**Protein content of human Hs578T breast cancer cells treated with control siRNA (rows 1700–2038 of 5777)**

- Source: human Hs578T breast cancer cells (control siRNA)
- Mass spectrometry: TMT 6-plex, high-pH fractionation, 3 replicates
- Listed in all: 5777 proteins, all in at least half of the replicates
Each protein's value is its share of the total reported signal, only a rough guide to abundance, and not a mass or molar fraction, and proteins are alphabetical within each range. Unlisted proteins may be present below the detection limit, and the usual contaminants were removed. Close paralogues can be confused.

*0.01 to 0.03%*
gene	accession	name
ACACA	Q13085	Acetyl-CoA carboxylase 1
ACBD3	Q9H3P7	Golgi resident protein GCP60
ACTL6A	O96019	Actin-like protein 6A
ADD1	P35611	Alpha-adducin
AK1	Q5T9B7	Adenylate kinase isoenzyme 1
AK4	P27144	Adenylate kinase 4, mitochondrial
AKR1C3	P42330	Aldo-keto reductase family 1 member C3
ALDOC	P09972	Fructose-bisphosphate aldolase C
ALG5	Q9Y673	Dolichyl-phosphate beta-glucosyltransferase
ANKFY1	Q9P2R3	Rabankyrin-5
ANLN	Q9NQW6	Anillin
ANP32B	Q92688	Acidic leucine-rich nuclear phosphoprotein 32 family member B
ANTXR2	P58335	Anthrax toxin receptor 2
AQR	O60306	RNA helicase aquarius
ARFGAP3	Q9NP61	ADP-ribosylation factor GTPase-activating protein 3
ARGLU1	Q9NWB6	Arginine and glutamate-rich protein 1
ASS1	P00966	Argininosuccinate synthase
ATL2	Q8NHH9	Atlastin-2
ATP13A3	Q9H7F0	Polyamine-transporting ATPase 13A3
ATP6V0A1	Q93050	V-type proton ATPase 116 kDa subunit a 1
BCAT2	M0QXF9	Branched-chain-amino-acid aminotransferase
BYSL	Q13895	Bystin
CADM1	Q9BY67	Cell adhesion molecule 1
CBX1	P83916	Chromobox protein homolog 1
CC2D1A	Q6P1N0	Coiled-coil and C2 domain-containing protein 1A
CCDC51	Q96ER9	Mitochondrial potassium channel
CCPG1	Q9ULG6	Cell cycle progression protein 1
CD55	P08174	Complement decay-accelerating factor
CDC42BPB	Q9Y5S2	Serine/threonine-protein kinase MRCK beta
CDK1	A0A087WY43	Cyclin-dependent kinase 1
CMAS	Q8NFW8	N-acylneuraminate cytidylyltransferase
CNDP2	Q96KP4	Cytosolic non-specific dipeptidase
CNTNAP1	P78357	Contactin-associated protein 1
COPG2	Q9UBF2	Coatomer subunit gamma-2
COPS2	P61201	COP9 signalosome complex subunit 2
CORO2B	Q9UQ03	Coronin-2B
COX6B1	P14854	Cytochrome c oxidase subunit 6B1
CPSF1	Q10570	Cleavage and polyadenylation specificity factor subunit 1
CUL3	Q13618	Cullin-3
CUX1	P39880	Homeobox protein cut-like 1
CYB5B	O43169	Cytochrome b5 type B
CYC1	P08574	Cytochrome c1, heme protein, mitochondrial
CYP51A1	Q16850	Lanosterol 14-alpha demethylase
DAB2	P98082	Disabled homolog 2
DBNL	Q9UJU6	Drebrin-like protein
DCTN3	O75935	Dynactin subunit 3
DDX50	Q9BQ39	ATP-dependent RNA helicase DDX50
DHRS7	Q9Y394	Dehydrogenase/reductase SDR family member 7
DNAJA3	Q96EY1	DnaJ homolog subfamily A member 3, mitochondrial
DNAJC19	Q96DA6	Mitochondrial import inner membrane translocase subunit TIM14
DYNC1LI2	O43237	Cytoplasmic dynein 1 light intermediate chain 2
EHBP1L1	Q8N3D4	EH domain-binding protein 1-like protein 1
EIF3M	Q7L2H7	Eukaryotic translation initiation factor 3 subunit M
ELAC2	Q9BQ52	Zinc phosphodiesterase ELAC protein 2
ELMO2	Q96JJ3	Engulfment and cell motility protein 2
ELOC	Q15369	Elongin-C
EMC4	Q5J8M3	ER membrane protein complex subunit 4
EMC7	Q9NPA0	Endoplasmic reticulum membrane protein complex subunit 7
FECH	P22830	Ferrochelatase, mitochondrial
FKBP14	Q9NWM8	Peptidyl-prolyl cis-trans isomerase FKBP14
FKBP1A	P62942	Peptidyl-prolyl cis-trans isomerase FKBP1A
FNDC3A	Q9Y2H6	Fibronectin type-III domain-containing protein 3A
GALNT3	Q14435	Polypeptide N-acetylgalactosaminyltransferase 3
GDAP1	Q8TB36	Ganglioside-induced differentiation-associated protein 1
GHDC	Q8N2G8	GH3 domain-containing protein
GHITM	Q9H3K2	Growth hormone-inducible transmembrane protein
GNAO1	P09471	Guanine nucleotide-binding protein G(o) subunit alpha
GNS	F6S8M0	N-acetylglucosamine-6-sulfatase
GOLM2	Q6P4E1	Protein GOLM2
GPX4	A0A087WT12	Phospholipid hydroperoxide glutathione peroxidase, mitochondrial
GRHPR	Q9UBQ7	Glyoxylate reductase/hydroxypyruvate reductase
GULP1	Q9UBP9	PTB domain-containing engulfment adapter protein 1
HDAC2	Q92769	Histone deacetylase 2
HEXA	H3BP20	Beta-hexosaminidase
HLA-B	P01889	HLA class I histocompatibility antigen, B alpha chain
HNRNPH2	P55795	Heterogeneous nuclear ribonucleoprotein H2
HTRA2	O43464	Serine protease HTRA2, mitochondrial
KANK2	Q63ZY3	KN motif and ankyrin repeat domain-containing protein 2
KDSR	Q06136	3-ketodihydrosphingosine reductase
KIAA1524	A0A087X211	Protein CIP2A
KIFC1	Q9BW19	Kinesin-like protein KIFC1
KLC2	Q9H0B6	Kinesin light chain 2
LAS1L	Q9Y4W2	Ribosomal biogenesis protein LAS1L
LCLAT1	Q6UWP7	Lysocardiolipin acyltransferase 1
LEMD3	Q9Y2U8	Inner nuclear membrane protein Man1
LIN7C	Q9NUP9	Protein lin-7 homolog C
MAGOHB	Q96A72	Protein mago nashi homolog 2
MAGT1	A0A087WU53	Magnesium transporter protein 1
MAN1B1	Q9UKM7	Endoplasmic reticulum mannosyl-oligosaccharide 1,2-alpha-mannosidase
MARCKSL1	P49006	MARCKS-related protein
MAVS	Q7Z434	Mitochondrial antiviral-signaling protein
MFAP1	P55081	Microfibrillar-associated protein 1
MRPL38	Q96DV4	Large ribosomal subunit protein mL38
MRPL40	Q9NQ50	Large ribosomal subunit protein mL40
MRPS15	P82914	Small ribosomal subunit protein uS15m
MRPS26	Q9BYN8	Small ribosomal subunit protein mS26
MRPS9	P82933	Small ribosomal subunit protein uS9m
MSH6	P52701	DNA mismatch repair protein Msh6
NAGK	Q9UJ70	N-acetyl-D-glucosamine kinase
NCAPG	Q9BPX3	Condensin complex subunit 3
NDRG1	Q92597	Protein NDRG1
NDUFS2	O75306	NADH dehydrogenase [ubiquinone] iron-sulfur protein 2, mitochondrial
NDUFS3	O75489	NADH dehydrogenase [ubiquinone] iron-sulfur protein 3, mitochondrial
NDUFV2	E7EPT4	NADH dehydrogenase [ubiquinone] flavoprotein 2, mitochondrial
NDUFV3	P56181	NADH dehydrogenase [ubiquinone] flavoprotein 3, mitochondrial
NF2	P35240	Merlin
NIPSNAP1	Q9BPW8	Protein NipSnap homolog 1
NOTCH2	Q04721	Neurogenic locus notch homolog protein 2
PAPSS1	O43252	Bifunctional 3'-phosphoadenosine 5'-phosphosulfate synthase 1
PAPSS2	O95340	Bifunctional 3'-phosphoadenosine 5'-phosphosulfate synthase 2
PDCD5	O14737	Programmed cell death protein 5
PDK1	Q15118	[Pyruvate dehydrogenase (acetyl-transferring)] kinase isozyme 1, mitochondrial
PFN2	G5E9Q6	Profilin
PHLDB2	Q86SQ0	Pleckstrin homology-like domain family B member 2
PIGS	Q96S52	GPI-anchor transamidase component PIGS
PMPCA	Q10713	Mitochondrial-processing peptidase subunit alpha
POGLUT1	Q8NBL1	Protein O-glucosyltransferase 1
POLDIP2	Q9Y2S7	Polymerase delta-interacting protein 2
POLDIP3	F6VRR5	Polymerase delta-interacting protein 3
POLR1E	Q9GZS1	DNA-directed RNA polymerase I subunit RPA49
POLR2E	P19388	DNA-directed RNA polymerases I, II, and III subunit RPABC1
PON2	Q15165	Serum paraoxonase/arylesterase 2
PPME1	Q9Y570	Protein phosphatase methylesterase 1
PPP1CB	P62140	Serine/threonine-protein phosphatase PP1-beta catalytic subunit
PSMD14	O00487	26S proteasome non-ATPase regulatory subunit 14
PSME2	A0A087X1Z3	Proteasome activator complex subunit 2
PTK2	E7ESA6	Focal adhesion kinase 1
PTPN23	Q9H3S7	Tyrosine-protein phosphatase non-receptor type 23
PTRH2	J3KQ48	Peptidyl-tRNA hydrolase 2, mitochondrial
PURA	Q00577	Transcriptional activator protein Pur-alpha
PURB	Q96QR8	Transcriptional regulator protein Pur-beta
QSOX2	Q6ZRP7	Sulfhydryl oxidase 2
RAB35	Q15286	Ras-related protein Rab-35
RAB3GAP1	Q15042	Rab3 GTPase-activating protein catalytic subunit
RABGAP1L	Q5R372	Rab GTPase-activating protein 1-like
RACGAP1	Q9H0H5	Rac GTPase-activating protein 1
RDH14	Q9HBH5	Retinol dehydrogenase 14
RFC5	P40937	Replication factor C subunit 5
RHEB	Q15382	GTP-binding protein Rheb
RIF1	Q5UIP0	Telomere-associated protein RIF1
RNPEP	Q9H4A4	Aminopeptidase B
RPL29	P47914	Large ribosomal subunit protein eL29
RPL37	P61927	Large ribosomal subunit protein eL37
RPL7L1	Q6DKI1	Ribosomal protein uL30-like
RPS15A	P62244	Small ribosomal subunit protein uS8
RRAS2	P62070	Ras-related protein R-Ras2
SEC61B	P60468	Protein transport protein Sec61 subunit beta
SERPINB1	P30740	Leukocyte elastase inhibitor
SERPINB2	P05120	Plasminogen activator inhibitor 2
SF1	Q15637	Splicing factor 1
SF3B6	Q9Y3B4	Splicing factor 3B subunit 6
SGTA	O43765	Small glutamine-rich tetratricopeptide repeat-containing protein alpha
SH3PXD2B	A1X283	SH3 and PX domain-containing protein 2B
SLC25A32	Q9H2D1	Solute carrier family 25 member 32
SMPD4	Q9NXE4	Sphingomyelin phosphodiesterase 4
SNRPD3	P62318	Small nuclear ribonucleoprotein Sm D3
SRBD1	Q8N5C6	S1 RNA-binding domain-containing protein 1
SRSF11	Q05519	Serine/arginine-rich splicing factor 11
SRSF5	Q13243	Serine/arginine-rich splicing factor 5
STK24	Q9Y6E0	Serine/threonine-protein kinase 24
STX7	O15400	Syntaxin-7
SUGT1	Q9Y2Z0	Protein SGT1 homolog
SYAP1	Q96A49	Synapse-associated protein 1
SYMPK	Q92797	Symplekin
TBC1D10A	Q9BXI6	TBC1 domain family member 10A
TES	Q9UGI8	Testin
TEX264	Q9Y6I9	Testis-expressed protein 264
THBS1	P07996	Thrombospondin-1
THOC2	Q8NI27	THO complex subunit 2
TIMMDC1	Q9NPL8	Complex I assembly factor TIMMDC1, mitochondrial
TJP2	Q9UDY2	Tight junction protein 2
TM9SF4	Q92544	Transmembrane 9 superfamily member 4
TMED4	Q7Z7H5	Transmembrane emp24 domain-containing protein 4
TMEM230	Q96A57	Transmembrane protein 230
TNPO3	Q9Y5L0	Transportin-3
TOR1AIP2	Q8NFQ8	Torsin-1A-interacting protein 2
TPP2	P29144	Tripeptidyl-peptidase 2
TSN	Q15631	Translin
TTC1	Q99614	Tetratricopeptide repeat protein 1
TTLL12	Q14166	Tubulin--tyrosine ligase-like protein 12
TXNL1	O43396	Thioredoxin-like protein 1
UBAP2L	Q14157	Ubiquitin-associated protein 2-like
UBE2N	P61088	Ubiquitin-conjugating enzyme E2 N
UBE4A	Q14139	Ubiquitin conjugation factor E4 A
UBQLN1	Q9UMX0	Ubiquilin-1
UPF2	Q9HAU5	Regulator of nonsense transcripts 2
USE1	Q9NZ43	Vesicle transport protein USE1
VPS26A	O75436	Vacuolar protein sorting-associated protein 26A
WASHC2A	Q641Q2	WASH complex subunit 2A
WDR82	Q6UXN9	WD repeat-containing protein 82
XPO5	Q9HAV4	Exportin-5
XPOT	O43592	Exportin-T
YTHDF3	A0A087WY31	YTH domain-containing family protein 3
ZC3H15	Q8WU90	Zinc finger CCCH domain-containing protein 15

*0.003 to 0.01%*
gene	protein_id	description
A0A096LPI6	A0A096LPI6	Uncharacterized protein
AAK1	Q2M2I8	AP2-associated protein kinase 1
ABCB7	O75027	Iron-sulfur clusters transporter ABCB7, mitochondrial
ACAT2	Q9BWD1	Acetyl-CoA acetyltransferase, cytosolic
ADAM9	Q13443	Disintegrin and metalloproteinase domain-containing protein 9
AGPAT1	Q99943	1-acyl-sn-glycerol-3-phosphate acyltransferase alpha
AIP	O00170	AH receptor-interacting protein
AKR7A2	O43488	Aflatoxin B1 aldehyde reductase member 2
ALG9	A0A087WZ62	Alpha-1,2-mannosyltransferase ALG9
APOOL	A0A087WYF7	MICOS complex subunit MIC27
ARPC1A	Q92747	Actin-related protein 2/3 complex subunit 1A
BCAM	P50895	Basal cell adhesion molecule
BCAS2	O75934	Pre-mRNA-splicing factor SPF27
BICD2	Q8TD16	Protein bicaudal D homolog 2
BLVRA	P53004	Biliverdin reductase A
BPHL	Q86WA6	Serine hydrolase BPHL
CD47	Q08722	Leukocyte surface antigen CD47
CEMIP2	Q9UHN6	Cell surface hyaluronidase CEMIP2
CIRH1A	H3BSH7	Cirhin
CMTR1	Q8N1G2	Cap-specific mRNA (nucleoside-2'-O-)-methyltransferase 1
CORO1B	Q9BR76	Coronin-1B
COX7A2	H0UI06	Cytochrome c oxidase subunit 7A2, mitochondrial
CSNK2A1	Q5U5J2	CSNK2A1 protein
CSNK2B	Q5SRQ6	Casein kinase 2, beta polypeptide, isoform CRA_d
CSTF2	E7EWR4	Cleavage stimulation factor subunit 2
CTBP2	P56545	C-terminal-binding protein 2
DNAJC5	Q9H3Z4	DnaJ homolog subfamily C member 5
DNPEP	E7ETB3	Aspartyl aminopeptidase
DPP9	Q86TI2	Dipeptidyl peptidase 9
DSG2	Q14126	Desmoglein-2
DSP	P15924	Desmoplakin
EIF2B1	Q14232	Translation initiation factor eIF2B subunit alpha
EIF2B2	P49770	Translation initiation factor eIF2B subunit beta
EMC10	M0R2A0	ER membrane protein complex subunit 10
ESF1	Q9H501	ESF1 homolog
ETHE1	M0QXB5	Persulfide dioxygenase ETHE1, mitochondrial
FAHD1	Q6P587	Oxaloacetate tautomerase FAHD1, mitochondrial
GOLM1	Q8NBJ4	Golgi membrane protein 1
GSTM1	P09488	Glutathione S-transferase Mu 1
GTF3C1	Q12789	General transcription factor 3C polypeptide 1
HACL1	Q9UJ83	2-hydroxyacyl-CoA lyase 1
HBS1L	Q9Y450	HBS1-like protein
HERC2	O95714	E3 ubiquitin-protein ligase HERC2
HINT1	P49773	Adenosine 5'-monophosphoramidase HINT1
HINT2	Q9BX68	Adenosine 5'-monophosphoramidase HINT2
HMOX1	P09601	Heme oxygenase 1
HNRPLL	D6W592	Heterogeneous nuclear ribonucleoprotein L-like
HSD17B11	Q8NBQ5	Estradiol 17-beta-dehydrogenase 11
HSPBP1	Q9NZL4	Hsp70-binding protein 1
IMPA1	P29218	Inositol monophosphatase 1
INF2	Q27J81	Inverted formin-2
KHDRBS3	O75525	KH domain-containing, RNA-binding, signal transduction-associated protein 3
KIF1C	O43896	Kinesin-like protein KIF1C
LARP7	Q4G0J3	La-related protein 7
MAP1S	Q66K74	Microtubule-associated protein 1S
MECP2	A0A087WXF0	Methyl-CpG-binding protein 2
MFN1	Q8IWA4	Mitofusin-1
MIF	P14174	Macrophage migration inhibitory factor
MME	P08473	Neprilysin
MRPL19	P49406	Large ribosomal subunit protein bL19m
MRPL24	Q96A35	Large ribosomal subunit protein uL24m
MRPL43	Q8N983	Large ribosomal subunit protein mL43
MRPL47	Q9HD33	Large ribosomal subunit protein uL29m
MRPL50	Q8N5N7	Large ribosomal subunit protein mL50
MRPS23	Q9Y3D9	Small ribosomal subunit protein mS23
MRPS34	C9JJ19	28S ribosomal protein S34, mitochondrial
MSH2	P43246	DNA mismatch repair protein Msh2
MTA1	Q13330	Metastasis-associated protein MTA1
MTOR	P42345	Serine/threonine-protein kinase mTOR
NCBP3	Q53F19	Nuclear cap-binding protein subunit 3
NDUFC2	O95298	NADH dehydrogenase [ubiquinone] 1 subunit C2
NDUFS8	O00217	NADH dehydrogenase [ubiquinone] iron-sulfur protein 8, mitochondrial
NECTIN2	Q92692	Nectin-2
NFS1	Q9Y697	Cysteine desulfurase
NIT2	Q9NQR4	Omega-amidase NIT2
NOP14	P78316	Nucleolar protein 14
NPC2	G3V3D1	Epididymal secretory protein E1
NPLOC4	Q8TAT6	Nuclear protein localization protein 4 homolog
NUCKS1	Q9H1E3	Nuclear ubiquitous casein and cyclin-dependent kinase substrate 1
NXF1	Q9UBU9	Nuclear RNA export factor 1
OS9	Q13438	Protein OS-9
OXSR1	O95747	Serine/threonine-protein kinase OSR1
P3H4	Q92791	Endoplasmic reticulum protein SC65
PAK1IP1	Q9NWT1	p21-activated protein kinase-interacting protein 1
PCYT1A	C9JEJ2	Choline-phosphate cytidylyltransferase A
PDPR	Q8NCN5	Pyruvate dehydrogenase phosphatase regulatory subunit, mitochondrial
PDXDC1	Q6P996	Pyridoxal-dependent decarboxylase domain-containing protein 1
PFAS	O15067	Phosphoribosylformylglycinamidine synthase
PFKM	P08237	ATP-dependent 6-phosphofructokinase, muscle type
PHF5A	Q7RTV0	PHD finger-like domain-containing protein 5A
PIEZO1	Q92508	Piezo-type mechanosensitive ion channel component 1
PNO1	Q9NRX1	RNA-binding protein PNO1
POLR1A	O95602	DNA-directed RNA polymerase I subunit RPA1
POLR1G	O15446	DNA-directed RNA polymerase I subunit RPA34
PPIF	P30405	Peptidyl-prolyl cis-trans isomerase F, mitochondrial
PPWD1	Q96BP3	Peptidylprolyl isomerase domain and WD repeat-containing protein 1
PRKRA	O75569	Interferon-inducible double-stranded RNA-dependent protein kinase activator A
PTPN11	Q06124	Tyrosine-protein phosphatase non-receptor type 11
PVR	P15151	Poliovirus receptor
RAD21	O60216	Double-strand-break repair protein rad21 homolog
RAP1A	P62834	Ras-related protein Rap-1A
RBFOX2	O43251	RNA binding protein fox-1 homolog 2
RBM19	Q9Y4C8	Probable RNA-binding protein 19
RBM22	Q9NW64	Pre-mRNA-splicing factor RBM22
RNPS1	Q15287	RNA-binding protein with serine-rich domain 1
RRAGC	Q9HB90	Ras-related GTP-binding protein C
RTCA	O00442	RNA 3'-terminal phosphate cyclase
SARM1	Q6SZW1	NAD(+) hydrolase SARM1
SDC2	P34741	Syndecan-2
SEH1L	Q96EE3	Nucleoporin SEH1
SEP15	A0A087X1G7	15 kDa selenoprotein
SERPINE1	P05121	Plasminogen activator inhibitor 1
SLC25A22	Q9H936	Mitochondrial glutamate carrier 1
SLC35A4	L0R6Q1	SLC35A4 upstream open reading frame protein
SMARCA2	P51531	SWI/SNF-related matrix-associated actin-dependent regulator of chromatin subfamily A member 2
SMARCD2	Q92925	SWI/SNF-related matrix-associated actin-dependent regulator of chromatin subfamily D member 2
SNAP29	O95721	Synaptosomal-associated protein 29
SOAT1	P35610	Sterol O-acyltransferase 1
SPCS1	Q9Y6A9	Signal peptidase complex subunit 1
SRFBP1	Q8NEF9	Serum response factor-binding protein 1
SRI	P30626	Sorcin
SRSF2	Q01130	Serine/arginine-rich splicing factor 2
STAM	Q92783	Signal transducing adapter molecule 1
STK10	O94804	Serine/threonine-protein kinase 10
STX5	Q13190	Syntaxin-5
SUPT6H	Q7KZ85	Transcription elongation factor SPT6
TEX10	Q9NXF1	Testis-expressed protein 10
TIMM21	Q9BVV7	Mitochondrial import inner membrane translocase subunit Tim21
TIMM9	Q9Y5J7	Mitochondrial import inner membrane translocase subunit Tim9
TMED5	Q9Y3A6	Transmembrane emp24 domain-containing protein 5
TOMM20	Q15388	Mitochondrial import receptor subunit TOM20 homolog
TRPM4	Q8TD43	Transient receptor potential cation channel subfamily M member 4
TSG101	Q99816	Tumor susceptibility gene 101 protein
UBXN6	Q9BZV1	UBX domain-containing protein 6
URB1	O60287	Nucleolar pre-ribosomal-associated protein 1
URB2	Q14146	Unhealthy ribosome biogenesis protein 2 homolog
UTP18	Q9Y5J1	U3 small nucleolar RNA-associated protein 18 homolog
UTP3	Q9NQZ2	Something about silencing protein 10
VKORC1	Q9BQB6	Vitamin K epoxide reductase complex subunit 1
WDFY1	Q8IWB7	WD repeat and FYVE domain-containing protein 1
WRNIP1	Q96S55	ATPase WRNIP1
XPNPEP1	Q9NQW7	Xaa-Pro aminopeptidase 1
XRCC1	P18887	DNA repair protein XRCC1
ZC3H11A	O75152	Zinc finger CCCH domain-containing protein 11A
ZRANB2	O95218	Zinc finger Ran-binding domain-containing protein 2